**Pseudomonas putida PP_1389 (Oxaloacetate decarboxylase)**

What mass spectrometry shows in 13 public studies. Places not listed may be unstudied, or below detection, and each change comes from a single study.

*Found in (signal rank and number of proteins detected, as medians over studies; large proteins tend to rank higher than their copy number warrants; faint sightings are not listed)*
cultured cells | rank 700 of 2000 (13 studies, middle half 610 to 970)

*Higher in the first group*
p-coumarate added to D-alanine and L-malate vs D-alanine and L-malate alone, in engineered Pseudomonas putida KT2440 strain grown in M9 minimal medium: 2.9x (n=3)
isoprenol vs no isoprenol, in Pseudomonas putida KT2440 strain HGL0638 cultured in M9 glucose medium: 1.8x (n=3)
isoprenol vs no isoprenol, in Pseudomonas putida KT2440 strain HGL0640 cultured in M9 glucose medium: 3.1x (n=3)
CRISPRi PP_0368+PP_0812+PP_0813+PP_0815 vs control strain, in Pseudomonas putida KT2440 CRISPRi strains engineered for isoprenol production: 1.6x (n=3)
CRISPRi PP_0368+PP_0812+PP_0815+PP_2136 vs control strain, in Pseudomonas putida KT2440 CRISPRi strains engineered for isoprenol production: 1.8x (n=3)
CRISPRi PP_0813+PP_0814+PP_0815 vs control strain, in Pseudomonas putida KT2440 CRISPRi strains engineered for isoprenol production: 2.2x (n=3)
CRISPRi PP_0814+PP_0815+PP_1506 vs control strain, in Pseudomonas putida KT2440 CRISPRi strains engineered for isoprenol production: 2.5x (n=3)
30 mM NaF vs no NaF in PP_3125 deletion, in Pseudomonas putida KT2440 cells in early exponential growth: 2x (n=3)
0.2 mM NaF vs no NaF in crcB deletion, in Pseudomonas putida KT2440 cells in early exponential growth: 1.9x (n=3)
acetate-evolved clone vs parental strain, both grown in 100 mM acetate, in genome-reduced Pseudomonas putida KT2440 SEM1.4 cells grown on acetate minimal medium: 1.8x (n=4)

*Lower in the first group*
glucose with acetate vs glucose alone, in Pseudomonas putida KT2440 wild-type strain cultures: 2.9x (n=3)
CRISPRi PP_0368+PP_0528+PP_0812 vs control strain, in Pseudomonas putida KT2440 CRISPRi strains engineered for isoprenol production: 2.4x (n=3)
CRISPRi PP_0368+PP_0751+PP_0812 vs control strain, in Pseudomonas putida KT2440 CRISPRi strains engineered for isoprenol production: 5.3x (n=3)
CRISPRi PP_0368+PP_0751+PP_0813 vs control strain, in Pseudomonas putida KT2440 CRISPRi strains engineered for isoprenol production: 2.9x (n=3)
CRISPRi PP_0368+PP_0751+PP_4189 vs control strain, in Pseudomonas putida KT2440 CRISPRi strains engineered for isoprenol production: 15x (n=3); this study has 11 more such comparisons